== Amuc_0994 (3-oxoacyl-[acyl-carrier-protein] reductase) in Akkermansia muciniphila ==

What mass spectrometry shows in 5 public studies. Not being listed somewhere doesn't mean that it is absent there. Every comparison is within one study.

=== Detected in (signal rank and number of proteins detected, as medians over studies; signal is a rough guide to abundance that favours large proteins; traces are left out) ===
- cultured cells — no. 150 of 710 (3 studies, 68 to 300)
- feces (Mus musculus with Bacteroides caecimuris with Akkermansia muciniphila) — no. 1800 of 3900 (1 study)

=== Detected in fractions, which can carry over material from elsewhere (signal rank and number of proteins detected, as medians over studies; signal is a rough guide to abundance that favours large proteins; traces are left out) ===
- cultured cells, EV-free supernatant — no. 200 of 1000 (1 study)

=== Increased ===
- feces of gnotobiotic mice colonized with Bacteroides caecimuris; added Akkermansia muciniphila vs Bacteroides caecimuris alone, in control mice: quantified only in wild type, +Akkermansia (n=6)

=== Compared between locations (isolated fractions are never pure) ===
- secreted fractions of Akkermansia muciniphila culture medium; extracellular vesicles vs EV-free supernatant: 6.1-fold lower (n=3)